**Non-selective voltage-gated ion channel 1 (POR1), Saccharomyces cerevisiae**

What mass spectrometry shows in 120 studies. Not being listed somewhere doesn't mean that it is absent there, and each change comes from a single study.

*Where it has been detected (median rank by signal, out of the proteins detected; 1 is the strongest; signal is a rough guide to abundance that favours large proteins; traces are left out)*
- meiotic cells; rank 20 of 2600 (1 study)
- colonies; rank 20 of 2500 (1 study)
- cultured cells; rank 92 of 2800 (96 studies, middle half 36 to 170)
- yeast bread (Triticum aestivum with Saccharomyces cerevisiae); rank 100 of 1400 (1 study)

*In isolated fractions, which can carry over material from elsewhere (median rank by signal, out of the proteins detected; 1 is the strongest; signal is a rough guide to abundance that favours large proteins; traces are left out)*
- cultured cells, mitochondria; rank 2 of 2600 (7 studies, 1 to 5)
- cultured cells, vacuolar membrane; rank 5 of 2600 (1 study)
- cultured cells, 3,000 g pellet; rank 17 of 3900 (1 study)
- cultured cells, 1,000 g pellet; rank 29 of 3900 (1 study)
- cultured cells, carbonate-washed membranes; rank 39 of 2900 (1 study)
- cultured cells, insoluble fraction; rank 48 of 3000 (2 studies, 43 to 54)
- cultured cells, nucleus; rank 56 of 3400 (2 studies, 5 to 110)
- cultured cells, vacuoles; rank 56 of 1600 (4 studies, 24 to 100)
- cultured cells, 6,000 g pellet; rank 120 of 4000 (1 study)
- cultured cells, ER membranes, Elo3 immunoisolation; rank 140 of 2100 (1 study)
- cultured cells, crude membranes; rank 190 of 3500 (1 study)
- cultured cells, pellet fraction (high molecular weight complexes); rank 120 of 830 (1 study)
- cultured cells, ribosomes; rank 180 of 1900 (1 study)
- cultured cells, ER membranes, Rtn1 immunoisolation; rank 200 of 1600 (1 study)
- cultured cells, soluble fraction; rank 430 of 2200 (4 studies, 110 to 790)
- cultured cells, chromatin; rank 690 of 4300 (2 studies, 320 to 1100)
- cultured cells, 12,000 g pellet; rank 950 of 3600 (1 study)

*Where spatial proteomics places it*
- mitochondrion; yeast cells

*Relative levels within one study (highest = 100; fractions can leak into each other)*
- fractions of cultured cells: carbonate-washed membranes 100, ER membranes, Rtn1 immunoisolation 81, crude membranes 41, whole 29
- fractions of cultured cells: 100 kDa filter retentate 100, 50 kDa filter retentate 4, 30 kDa filter retentate 4
- fractions of cultured cells: 3,000 g pellet 100, 1,000 g pellet 78, 6,000 g pellet 26, 12,000 g pellet 2, down to 24,000 g pellet 1

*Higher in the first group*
- wild-type Saccharomyces cerevisiae cells grown in SCD medium; tunicamycin (4 h) vs untreated: 2.4-fold (n=4)
- wild-type Saccharomyces cerevisiae cells grown in SCD medium; rpn4 deletion vs wild type, both untreated: 2.3-fold (n=4)
- Saccharomyces cerevisiae cultures (total lysate); 42 °C for 30 min vs 25 °C: 1.7-fold (n=3)
- soluble fraction of Saccharomyces cerevisiae cultures; 37 °C for 30 min vs 25 °C: 1.6-fold (n=6)
- Saccharomyces cerevisiae chemostat cultures at dilution rate 0.2 per hour; nitrogen limitation (C/N 50) vs carbon limitation: 2.6-fold (n=2)
- Saccharomyces cerevisiae cells; 42 °C for 60 min vs 25 °C, wild type: 1.7-fold (n=3)
- Saccharomyces cerevisiae BY4741 cells grown in YPD; 41°C for 4 h vs 25°C, in wild-type: 2.3-fold (n=3)
- whole-cell homogenate of Saccharomyces cerevisiae (strain SSY122) cells grown in SCD medium; 2 ug/ml tunicamycin (3 h) vs untreated: 1.9-fold (n=3)
- Saccharomyces cerevisiae cells; ethanol vs glucose as carbon source, wild type: 4.4-fold (n=4)
- whole cells of Saccharomyces cerevisiae strain BY4741; oleate vs glucose as carbon source: 1.7-fold (n=4)
- mitochondria isolated from Saccharomyces cerevisiae YPH499 cells; 37 °C vs 23 °C in wild type: 1.6-fold (n=4)

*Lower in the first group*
- Saccharomyces cerevisiae bioethanol strain Ethanol Red grown in anaerobic glucose-limited chemostats; 12 °C vs 30 °C: 4.3-fold (n=3)
- Saccharomyces cerevisiae cells grown in synthetic complete glucose medium; ups1Δ vs wild type: 1.5-fold (n=4)
- Saccharomyces cerevisiae cells; Hsf1 depletion with Msn2/Msn4 deletion vs wild type, at 37 °C for 60 min: 1.7-fold (n=3)
- Saccharomyces cerevisiae cells; Hsf1 depletion with Msn2/Msn4 deletion vs wild type, at 42 °C for 60 min: 1.9-fold (n=3)
- Saccharomyces cerevisiae anchor-away strain cells; Hsf1 depletion with Msn2/Msn4 deletion vs control strain, at 37 °C for 30 min: 1.6-fold (n=3)
- sucrose gradient fractions of formaldehyde-crosslinked cytoplasmic extracts from Saccharomyces cerevisiae BY4741 cells; 10 mM 3-AT (15 min) vs untreated, monosome fraction: 2.9-fold (n=4)
- Saccharomyces cerevisiae cells; 2 h recovery vs YPE growth, wild type: 2-fold (n=3)
- clarified lysate of Saccharomyces cerevisiae BY4742 cells from log-phase culture; desiccated and rehydrated soluble fraction vs total lysate: 13-fold (n=3)

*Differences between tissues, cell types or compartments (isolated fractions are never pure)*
- Saccharomyces cerevisiae cells expressing Elo3 bait grown in SCD complete medium; Elo3-isolated ER membranes vs whole cell lysate: 5.1-fold higher (n=3)
- Saccharomyces cerevisiae cells expressing Rtn1 bait grown in SCD complete medium; Rtn1-isolated ER membranes vs whole cell lysate: 5-fold higher (n=3)

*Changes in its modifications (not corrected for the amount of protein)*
- S101 phosphorylation (P04840): Saccharomyces cerevisiae wild-type cells grown in synthetic dextrose complete medium; nitrogen starvation vs exponential growth, wild type: 1.5-fold higher (n=6)
- S2 phosphorylation (P04840): Saccharomyces cerevisiae cells grown in synthetic dextrose complete medium; rapamycin for 1 h vs untreated, in npr1 deletion cells: 1.5-fold higher (n=3)
- S2 phosphorylation (P04840): Saccharomyces cerevisiae cells grown in SD medium; 8 days of starvation vs exponential growth, both untreated: 3-fold higher (n=3)
- T103 phosphorylation (P04840): Saccharomyces cerevisiae wild-type cells grown in synthetic dextrose complete medium; nitrogen starvation vs exponential growth, wild type: 1.6-fold lower (n=6)